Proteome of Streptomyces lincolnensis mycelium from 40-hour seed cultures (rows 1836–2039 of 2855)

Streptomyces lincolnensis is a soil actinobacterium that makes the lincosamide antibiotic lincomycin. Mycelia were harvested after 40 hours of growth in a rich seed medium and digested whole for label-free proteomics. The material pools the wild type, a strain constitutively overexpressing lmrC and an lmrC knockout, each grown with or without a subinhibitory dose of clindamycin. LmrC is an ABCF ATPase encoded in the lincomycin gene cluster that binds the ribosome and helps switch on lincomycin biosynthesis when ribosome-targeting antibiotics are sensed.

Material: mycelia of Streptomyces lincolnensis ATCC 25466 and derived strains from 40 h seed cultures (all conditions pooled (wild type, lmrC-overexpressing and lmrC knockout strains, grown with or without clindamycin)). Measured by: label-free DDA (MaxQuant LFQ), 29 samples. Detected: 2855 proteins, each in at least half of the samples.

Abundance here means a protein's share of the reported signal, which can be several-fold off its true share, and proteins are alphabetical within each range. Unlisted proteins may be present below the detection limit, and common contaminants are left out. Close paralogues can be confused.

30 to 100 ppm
- aroQ (3-dehydroquinate dehydratase OS)
- coaE (Dephospho-CoA kinase OS)
- coaX (Type III pantothenate kinase OS)
- cobB (Hydrogenobyrinate a,c-diamide synthase OS)
- dnaA (Chromosomal replication initiator protein DnaA OS)
- glgB (1,4-alpha-glucan branching enzyme GlgB OS)
- hrcA (Heat-inducible transcription repressor HrcA OS)
- ispE (4-diphosphocytidyl-2-C-methyl-D-erythritol kinase OS)
- lnt (Apolipoprotein N-acyltransferase OS)
- lspA (Lipoprotein signal peptidase OS)
- prmC (Release factor glutamine methyltransferase OS)
- proB (Glutamate 5-kinase OS)
- purU (Formyltetrahydrofolate deformylase OS)
- recR (Recombination protein RecR OS)
- rlmG (Ribosomal RNA large subunit methyltransferase G OS)
- rutA (Pyrimidine monooxygenase RutA OS)
- SLINC_0073 (Uncharacterized protein)
- SLINC_0109 (Pyridoxamine 5-phosphate oxidase OS)
- SLINC_0187 (Uncharacterized protein)
- SLINC_0236 (LmbC)
- SLINC_0247 (LmbP)
- SLINC_0253 (D-inositol 3-phosphate glycosyltransferase)
- SLINC_0343 (Uncharacterized protein)
- SLINC_0363 (Monooxygenase OS)
- SLINC_0390 (Phenazine antibiotic biosynthesis protein)
- SLINC_0465 (Uncharacterized protein)
- SLINC_0466 (Putative thioredoxin reductase OS)
- SLINC_0469 (LuxR family transcriptional regulator OS)
- SLINC_0752 (Uncharacterized protein)
- SLINC_0791 (Esterase OS)
- SLINC_0863 (Glycosyl transferase, UDP-glucuronosyltransferase OS)
- SLINC_0944 (Tellurium resistance protein OS)
- SLINC_0946 (Uncharacterized protein)
- SLINC_0978 (Glycosyl hydrolase OS)
- SLINC_1040 (ArsR family transcriptional regulator OS)
- SLINC_1151 (LacI family transcriptional regulator OS)
- SLINC_1162 (Transglutaminase-like domain-containing protein)
- SLINC_1326 (Pyridoxal-5-phosphate-dependent protein, beta subunit OS)
- SLINC_1358 (Acyl-CoA dehydrogenase OS)
- SLINC_1359 (Acyl-CoA dehydrogenase OS)
- SLINC_1388 (1-acylglycerol-3-phosphate O-acyltransferase OS)
- SLINC_1389 (Reductase OS)
- SLINC_1392 (Secreted tripeptidylaminopeptidase OS)
- SLINC_1445 (Acetyltransferase OS)
- SLINC_1458 (ECF-sigma factor OS)
- SLINC_1476 (Uncharacterized protein)
- SLINC_1492 (Transcriptional regulatory protein OS)
- SLINC_1499 (Uncharacterized protein)
- SLINC_1505 (Uncharacterized protein)
- SLINC_1548 (LacI family transcriptional regulator OS)
- SLINC_1552 (Sugar ABC transporter solute-binding protein OS)
- SLINC_1553 (Xylosidase/arabinosidase OS)
- SLINC_1624 (ATPase)
- SLINC_1633 (Riboflavin synthase subunit alpha OS)
- SLINC_1640 (Amino oxidase OS)
- SLINC_1667 (Integral membrane protein OS)
- SLINC_1712 (Lipid A biosynthesis lauroyl acyltransferase OS)
- SLINC_1714 (Uncharacterized protein)
- SLINC_1949 (Dehydrogenase OS)
- SLINC_1975 (ATPase)
- SLINC_2044 (rRNA methylase OS)
- SLINC_2050 (Periplasmic binding protein OS)
- SLINC_2089 (Uncharacterized protein)
- SLINC_2139 (Protein dithiol-disulfide isomerase OS)
- SLINC_2172 (Dihydropicolinate synthase OS)
- SLINC_2229 (Uncharacterized protein)
- SLINC_2261 (Uncharacterized protein)
- SLINC_2267 (Export associated protein OS)
- SLINC_2272 (Methylated-DNA--protein-cysteine methyltransferase OS)
- SLINC_2295 (Hydrolase OS)
- SLINC_2314 (Uncharacterized protein)
- SLINC_2391 (NYN domain-containing protein)
- SLINC_2405 (DNA-binding protein OS)
- SLINC_2426 (Uncharacterized protein)
- SLINC_2443 (Serine/threonine-protein kinase OS)
- SLINC_2455 (Uncharacterized protein)
- SLINC_2459 (Ion transporting ATPase OS)
- SLINC_2660 (SnoaL-like domain-containing protein)
- SLINC_2661 (Secreted protein OS)
- SLINC_2706 (Putative regulatory protein FmdB zinc ribbon domain-containing protein)
- SLINC_2708 (Uncharacterized protein)
- SLINC_2709 (Phosphoribosyltransferase)
- SLINC_2743 (Integral membrane protein OS)
- SLINC_2945 (Ribosomal RNA small subunit methyltransferase E OS)
- SLINC_2951 (Oxygen-independent coproporphyrinogen-III oxidase-like protein OS)
- SLINC_3145 (ABC transporter ATP-binding protein OS)
- SLINC_3153 (Oxidoreductase OS)
- SLINC_3232 (Integral membrane protein OS)
- SLINC_3312 (Cysteine synthase OS)
- SLINC_3316 (Amino acid permease OS)
- SLINC_3397 (UDP-glucose 4-epimerase OS)
- SLINC_3496 (Transcriptional regulator OS)
- SLINC_3555 (MarR-family transcriptional regulator OS)
- SLINC_3581 (Penicillin-binding protein OS)
- SLINC_3585 (ABC transporter ATP-binding protein OS)
- SLINC_3590 (Uncharacterized protein)
- SLINC_3591 (Short-chain alcohol dehydrogenase OS)
- SLINC_3595 (Transmembrane transport protein OS)
- SLINC_3633 (RNA polymerase sigma factor OS)
- SLINC_3635 (MarR-family transcriptional repressor OS)
- SLINC_3689 (Integral membrane protein OS)
- SLINC_3711 (Uncharacterized protein)
- SLINC_3719 (Transcriptional regulator OS)
- SLINC_3736 (Oxidase OS)
- SLINC_3742 (Monooxygenase OS)
- SLINC_3785 (Uncharacterized protein)
- SLINC_3831 (ATP-dependent DNA helicase OS)
- SLINC_3836 (Uncharacterized protein)
- SLINC_3923 (DNA-binding protein OS)
- SLINC_3988 (Phosphate transport system permease protein OS)
- SLINC_3989 (Phosphate transport system permease protein PstA OS)
- SLINC_4002 (NocE)
- SLINC_4009 (Uncharacterized protein)
- SLINC_4016 (MarR family transcriptional regulator OS)
- SLINC_4125 (Siderophore-interacting protein OS)
- SLINC_4154 (Two-component system response regulator OS)
- SLINC_4227 (Uncharacterized protein)
- SLINC_4258 (Uncharacterized protein)
- SLINC_4261 (RNA polymerase sigma factor SigM OS)
- SLINC_4262 (Uncharacterized protein)
- SLINC_4280 (Integral membrane protein OS)
- SLINC_4368 (Uncharacterized protein)
- SLINC_4400 (Sugar hydrolase OS)
- SLINC_4584 (Regulatory protein OS)
- SLINC_4594 (Uncharacterized protein)
- SLINC_4627 (Uncharacterized protein)
- SLINC_4668 (Transpeptidase OS)
- SLINC_4677 (Uncharacterized protein)
- SLINC_4748 (Glutamate decarboxylase OS)
- SLINC_4764 (Dihydropteroate synthase OS)
- SLINC_4767 (Secreted protein OS)
- SLINC_4798 (Histidine kinase OS)
- SLINC_4831 (Uncharacterized protein)
- SLINC_4846 (Uncharacterized protein)
- SLINC_4848 (3'-phosphate/5'-hydroxy nucleic acid ligase)
- SLINC_4866 (Uncharacterized protein)
- SLINC_4886 (Uncharacterized protein)
- SLINC_5030 (Uncharacterized protein)
- SLINC_5071 (Uncharacterized protein)
- SLINC_5109 (tRNA threonylcarbamoyladenosine biosynthesis protein TsaE)
- SLINC_5168 (Isobutyryl-CoA mutase OS)
- SLINC_5181 (Integral membrane protein OS)
- SLINC_5189 (Uncharacterized protein)
- SLINC_5196 (Transcriptional regulator, MarR family OS)
- SLINC_5252 (Methylmalonyll-CoA mutase OS)
- SLINC_5272 (Peptidase OS)
- SLINC_5304 (DeoR-family transcriptional regulator OS)
- SLINC_5342 (MarR-family transcriptional regulator OS)
- SLINC_5382 (Uncharacterized protein)
- SLINC_5393 (GntR family transcriptional regulator OS)
- SLINC_5415 (Uncharacterized protein)
- SLINC_5423 (Penicillin-binding protein OS)
- SLINC_5540 (Uncharacterized protein)
- SLINC_5577 (ABC transporter ATP-binding protein OS)
- SLINC_5633 (Two-component system sensor kinase OS)
- SLINC_5657 (Uncharacterized protein)
- SLINC_5671 (Uncharacterized protein)
- SLINC_5698 (ATP/GTP-binding protein OS)
- SLINC_5726 (MutT-like protein OS)
- SLINC_5782 (ABC transporter integral membrane protein OS)
- SLINC_5789 (Transport system kinase OS)
- SLINC_5795 (Uncharacterized protein)
- SLINC_5798 (Uncharacterized protein)
- SLINC_5843 (Regulatory protein OS)
- SLINC_5870 (ABC transporter ATP-binding protein OS)
- SLINC_5898 (Uncharacterized protein)
- SLINC_5917 (Pyridoxal-phosphate-dependent aminotransferase OS)
- SLINC_6008 (Uncharacterized protein)
- SLINC_6046 (Uncharacterized protein)
- SLINC_6065 (ABC transporter substrate-binding protein OS)
- SLINC_6088 (Gamma-aminobutyraldehyde dehydrogenase OS)
- SLINC_6193 (Two-component regulator OS)
- SLINC_6220 (Hydrolase OS)
- SLINC_6288 (ATP/GTP binding protein OS)
- SLINC_6292 (Protein kinase OS)
- SLINC_6371 (UDP-N-acetylglucosamine transferase OS)
- SLINC_6539 (SabR)
- SLINC_6547 (Phytase OS)
- SLINC_6564 (DNA polymerase III subunit epsilon OS)
- SLINC_6679 (Regulatory protein OS)
- SLINC_6740 (Oxidoreductase OS)
- SLINC_6802 (Uncharacterized protein)
- SLINC_6816 (Aminotransferase OS)
- SLINC_6828 (Inositol monophosphatase OS)
- SLINC_6882 (PAS domain-containing protein)
- SLINC_7024 (Putative ABC transporter ATPase and permease component OS)
- SLINC_7027 (Esterase OS)
- SLINC_7073 (Reductase OS)
- SLINC_7085 (6-phospho-beta-glucosidase OS)
- SLINC_7089 (Uncharacterized protein)
- SLINC_7237 (Cytochrome P450 OS)
- SLINC_7280 (Short chain dehydrogenase OS)
- SLINC_7283 (Oxidoreductase OS)
- SLINC_7336 (Uncharacterized protein)
- SLINC_7363 (Dehydrogenase OS)
- SLINC_7378 (Uncharacterized protein)
- SLINC_7519 (NADH:flavin oxidoreductase/NADH oxidase OS)
- SLINC_7589 (Aminotransferase OS)
- SLINC_7627 (Alcohol dehydrogenase zinc-binding domain-containing protein OS)
- SLINC_7652 (LmbE family protein (Fragment) OS)
- SLINC_7674 (D-alanyl-D-alanine dipeptidase OS)
- SLINC_7759 (NAD-dependent epimerase/dehydratase OS)
- SLINC_8164 (Choline dehydrogenase OS)
- smpB (SsrA-binding protein OS)